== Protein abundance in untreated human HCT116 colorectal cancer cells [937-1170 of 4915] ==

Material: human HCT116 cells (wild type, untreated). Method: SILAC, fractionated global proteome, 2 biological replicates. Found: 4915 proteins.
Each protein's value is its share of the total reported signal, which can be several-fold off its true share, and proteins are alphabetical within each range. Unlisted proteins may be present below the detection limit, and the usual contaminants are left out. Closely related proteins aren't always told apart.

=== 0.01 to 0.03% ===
Gene	Name
ABCF1	ATP-binding cassette sub-family F member 1
ACAT2	Acetyl-CoA acetyltransferase, cytosolic
ACO1	Cytoplasmic aconitate hydratase
ACOT7	Cytosolic acyl coenzyme A thioester hydrolase
AGL	Glycogen debranching enzyme
AIFM1	Apoptosis-inducing factor 1, mitochondrial
AIMP2	Aminoacyl tRNA synthase complex-interacting multifunctional protein 2
AK1	Adenylate kinase isoenzyme 1
AKAP8	A-kinase anchor protein 8
ALDH1B1	Aldehyde dehydrogenase X, mitochondrial
ALDH7A1	Alpha-aminoadipic semialdehyde dehydrogenase
ALDH9A1	4-trimethylaminobutyraldehyde dehydrogenase
AP3D1	AP-3 complex subunit delta-1
APEH	Acylamino-acid-releasing enzyme
APMAP	Adipocyte plasma membrane-associated protein
ARPC2	Actin-related protein 2/3 complex subunit 2
ATP5F1C	ATP synthase F(1) complex subunit gamma, mitochondrial
BAG2	BAG family molecular chaperone regulator 2
BAG6	Large proline-rich protein BAG6
BAIAP2	BAR/IMD domain-containing adapter protein 2
BAZ1B	Tyrosine-protein kinase BAZ1B
BCAP31	B-cell receptor-associated protein 31
BOLA2	BolA-like protein 2
BTF3L4	Transcription factor BTF3 homolog 4
BYSL	Bystin
BZW1	eIF5-mimic protein 2
CAMK2D	Calcium/calmodulin-dependent protein kinase type II subunit delta
CAT	Catalase
CCDC47	PAT complex subunit CCDC47
CD2AP	CD2-associated protein
CDK11B/CDK11A	Cyclin-dependent kinase 11B
CNOT1	CCR4-NOT transcription complex subunit 1
COMT	Catechol O-methyltransferase
COPS2	COP9 signalosome complex subunit 2
COPS3	COP9 signalosome complex subunit 3
COPS4	COP9 signalosome complex subunit 4
CSRP1	Cysteine and glycine-rich protein 1
CSTF2	Cleavage stimulation factor subunit 2
CTCF	Transcriptional repressor CTCF
CYFIP1	Cytoplasmic FMR1-interacting protein 1
DDX19A	ATP-dependent RNA helicase DDX19A
DDX39A	ATP-dependent RNA helicase DDX39A
DDX54	ATP-dependent RNA helicase DDX54
DIMT1	Dimethyladenosine transferase
DIS3	Exosome complex exonuclease RRP44
DLAT	Dihydrolipoyllysine-residue acetyltransferase component of pyruvate dehydrogenase complex, mitochondrial
DLST	Dihydrolipoyllysine-residue succinyltransferase component of 2-oxoglutarate dehydrogenase complex, mitochondrial
DNAAF5	Dynein axonemal assembly factor 5
DNAJC7	DnaJ homolog subfamily C member 7
DNAJC8	DnaJ homolog subfamily C member 8
DNAJC9	DnaJ homolog subfamily C member 9
DNM1L	Dynamin-1-like protein
DNTTIP2	Deoxynucleotidyltransferase terminal-interacting protein 2
DPYSL5	Dihydropyrimidinase-related protein 5
DYNC1LI1	Cytoplasmic dynein 1 light intermediate chain 1
DYNLL2	Dynein light chain 2, cytoplasmic
EFHD2	EF-hand domain-containing protein D2
EIF4E	Eukaryotic translation initiation factor 4E
ELP1	Elongator complex protein 1
EPB41L2	Band 4.1-like protein 2
ESYT1	Extended synaptotagmin-1
FAM120A	Constitutive coactivator of PPAR-gamma-like protein 1
FDPS	Farnesyl pyrophosphate synthase
FKBP1A	Peptidyl-prolyl cis-trans isomerase FKBP1A
FKBP3	Peptidyl-prolyl cis-trans isomerase FKBP3
FLII	Protein flightless-1 homolog
GBF1	Golgi-specific brefeldin A-resistance guanine nucleotide exchange factor 1
GDI1	Rab GDP dissociation inhibitor alpha
GIGYF2	GRB10-interacting GYF protein 2
GMFB	Glia maturation factor beta
GNAI2	Guanine nucleotide-binding protein G(i) subunit alpha-2
GRHPR	Glyoxylate reductase/hydroxypyruvate reductase
GRWD1	Glutamate-rich WD repeat-containing protein 1
GSS	Glutathione synthetase
GTF2F2	General transcription factor IIF subunit 2
GTF3C3	General transcription factor 3C polypeptide 3
HAT1	Histone acetyltransferase type B catalytic subunit
HCFC1	Host cell factor 1
HMGCS1	Hydroxymethylglutaryl-CoA synthase, cytoplasmic
IDH3A	Isocitrate dehydrogenase [NAD] subunit alpha, mitochondrial
IDH3B	Isocitrate dehydrogenase [NAD] subunit beta, mitochondrial
ISOC1	Isochorismatase domain-containing protein 1
ITGA6	Integrin alpha-6
JPT2	Jupiter microtubule associated homolog 2
KLC1	Kinesin light chain 1
KPNA3	Importin subunit alpha-4
KPNA6	Importin subunit alpha-7
LARP1	La-related protein 1
LARP4	La-related protein 4
LMAN1	Protein ERGIC-53
LMAN2	Vesicular integral-membrane protein VIP36
LRBA	Lipopolysaccharide-responsive and beige-like anchor protein
LYPLA2	Acyl-protein thioesterase 2
MAGOH	Protein mago nashi homolog
MAP2K2	Dual specificity mitogen-activated protein kinase kinase 2
ME1	NADP-dependent malic enzyme
MFF	Mitochondrial fission factor
MMS19	MMS19 nucleotide excision repair protein homolog
MPHOSPH10	U3 small nucleolar ribonucleoprotein protein MPP10
MRPS22	Small ribosomal subunit protein mS22
MRPS5	Small ribosomal subunit protein uS5m
MRPS9	Small ribosomal subunit protein uS9m
MRTO4	mRNA turnover protein 4 homolog
MSH2	DNA mismatch repair protein Msh2
MT2A/MT1G/MT1M	Metallothionein-2
MTA2	Metastasis-associated protein MTA2
MTCH2	Mitochondrial carrier homolog 2
MTDH	Protein LYRIC
MVD	Diphosphomevalonate decarboxylase
MYG1	MYG1 exonuclease
MYH10	Myosin-10
NAA50	N-alpha-acetyltransferase 50
NCKAP1	Nck-associated protein 1
NIBAN2	Protein Niban 2
NLN	Neurolysin, mitochondrial
NOB1	RNA-binding protein NOB1
NOMO1	BOS complex subunit NOMO1
NPLOC4	Nuclear protein localization protein 4 homolog
NPM3	Nucleoplasmin-3
NQO1	NAD(P)H dehydrogenase [quinone] 1
NT5DC1	5'-nucleotidase domain-containing protein 1
NUBP2	Cytosolic Fe-S cluster assembly factor NUBP2
NUDT21	Cleavage and polyadenylation specificity factor subunit 5
NUP205	Nuclear pore complex protein Nup205
NUP50	Nuclear pore complex protein Nup50
NUP62	Nuclear pore glycoprotein p62
OCIAD1	OCIA domain-containing protein 1
OGDH	2-oxoglutarate dehydrogenase complex component E1
OGT	UDP-N-acetylglucosamine--peptide N-acetylglucosaminyltransferase 110 kDa subunit
OTUB1	Ubiquitin thioesterase OTUB1
PABPN1	Polyadenylate-binding protein 2
PAFAH1B1	Platelet-activating factor acetylhydrolase IB subunit beta
PAFAH1B3	Platelet-activating factor acetylhydrolase IB subunit alpha1
PAPSS1	Bifunctional 3'-phosphoadenosine 5'-phosphosulfate synthase 1
PBK	Lymphokine-activated killer T-cell-originated protein kinase
PCK2	Phosphoenolpyruvate carboxykinase [GTP], mitochondrial
PDAP1	28 kDa heat- and acid-stable phosphoprotein
PDCD5	Programmed cell death protein 5
PDHA1	Pyruvate dehydrogenase E1 component subunit alpha, somatic form, mitochondrial
PDLIM1	PDZ and LIM domain protein 1
PFKL	ATP-dependent 6-phosphofructokinase, liver type
PGM2	Phosphopentomutase
PHPT1	14 kDa phosphohistidine phosphatase
PITPNB	Phosphatidylinositol transfer protein beta isoform
PKP3	Plakophilin-3
PMPCA	Mitochondrial-processing peptidase subunit alpha
POLR1C	DNA-directed RNA polymerases I and III subunit RPAC1
POLR2A	DNA-directed RNA polymerase II subunit RPB1
POR	NADPH--cytochrome P450 reductase
PPAT	Amidophosphoribosyltransferase
PPP1CB	Serine/threonine-protein phosphatase PP1-beta catalytic subunit
PPP1R14B	Protein phosphatase 1 regulatory subunit 14B
PPP5C	Serine/threonine-protein phosphatase 5
PRKAR1A	cAMP-dependent protein kinase type I-alpha regulatory subunit
PRPF3	U4/U6 small nuclear ribonucleoprotein Prp3
PRPF4	U4/U6 small nuclear ribonucleoprotein Prp4
PSAT1	Phosphoserine aminotransferase
PSMA3	Proteasome subunit alpha type-3
PSMB4	Proteasome subunit beta type-4
PSMB5	Proteasome subunit beta type-5
PSMD8	26S proteasome non-ATPase regulatory subunit 8
PTPN11	Tyrosine-protein phosphatase non-receptor type 11
RAB1B	Ras-related protein Rab-1B
RAB2A	Ras-related protein Rab-2A
RAB5C	Ras-related protein Rab-5C
RBM12	RNA-binding protein 12
RBM28	RNA-binding protein 28
RCN2	Reticulocalbin-2
RFC2	Replication factor C subunit 2
RNPS1	RNA-binding protein with serine-rich domain 1
RO60	RNA-binding protein RO60
ROCK2	Rho-associated protein kinase 2
RPA2	Replication protein A 32 kDa subunit
RPL36A	Large ribosomal subunit protein eL42
RPL7L1	Ribosomal protein uL30-like
S100A13	Protein S100-A13
S100A14	Protein S100-A14
S100A16	Protein S100-A16
SCFD1	Sec1 family domain-containing protein 1
SEC13	Protein SEC13 homolog
SEPTIN11	Septin-11
SF3A2	Splicing factor 3A subunit 2
SGTA	Small glutamine-rich tetratricopeptide repeat-containing protein alpha
SLC16A3	Monocarboxylate transporter 4
SMARCA4	SWI/SNF-related matrix-associated actin-dependent regulator of chromatin subfamily A member 4
SMNDC1	Survival of motor neuron-related-splicing factor 30
SMU1	WD40 repeat-containing protein SMU1
SNRPG/SNRPGP15	Small nuclear ribonucleoprotein G
SNW1	SNW domain-containing protein 1
SNX2	Sorting nexin-2
SPAG9	C-Jun-amino-terminal kinase-interacting protein 4
SRP14	Signal recognition particle 14 kDa protein
SRPK1	SRSF protein kinase 1
SRSF11	Serine/arginine-rich splicing factor 11
SRSF7	Serine/arginine-rich splicing factor 7
SSBP1	Single-stranded DNA-binding protein, mitochondrial
STK39	STE20/SPS1-related proline-alanine-rich protein kinase
SUPT6H	Transcription elongation factor SPT6
SYMPK	Symplekin
TARDBP	TAR DNA-binding protein 43
TBRG4	FAST kinase domain-containing protein 4
TCEA1	Transcription elongation factor A protein 1
TCERG1	Transcription elongation regulator 1
TCF25	Ribosome quality control complex subunit TCF25
TFG	Protein TFG
THOP1	Thimet oligopeptidase
TIAL1	Nucleolysin TIAR
TIMM44	Mitochondrial import inner membrane translocase subunit TIM44
TMX1	Thioredoxin-related transmembrane protein 1
TRIM72	Tripartite motif-containing protein 72
TRIP6	Thyroid receptor-interacting protein 6
TWF1	Twinfilin-1
TXNDC12	Thioredoxin domain-containing protein 12
TXNDC17	Thioredoxin domain-containing protein 17
TYMS	Thymidylate synthase
UBE2D3	Ubiquitin-conjugating enzyme E2 D3
UBR4	E3 ubiquitin-protein ligase UBR4
UCK2	Uridine-cytidine kinase 2
UFD1	Ubiquitin recognition factor in ER-associated degradation protein 1
UGGT1	UDP-glucose:glycoprotein glucosyltransferase 1
UGP2	UTP--glucose-1-phosphate uridylyltransferase
UNC45A	Protein unc-45 homolog A
USP14	Ubiquitin carboxyl-terminal hydrolase 14
UTP14A	U3 small nucleolar RNA-associated protein 14 homolog A
UTP18	U3 small nucleolar RNA-associated protein 18 homolog
VAT1	Synaptic vesicle membrane protein VAT-1 homolog
VBP1	Prefoldin subunit 3
VPS4B	Vacuolar protein sorting-associated protein 4B
VRK1	Serine/threonine-protein kinase VRK1
WDR36	WD repeat-containing protein 36
WDR77	Methylosome protein WDR77
ZC3H15	Zinc finger CCCH domain-containing protein 15
ZFR	Zinc finger RNA-binding protein
ZNRD2	Protein ZNRD2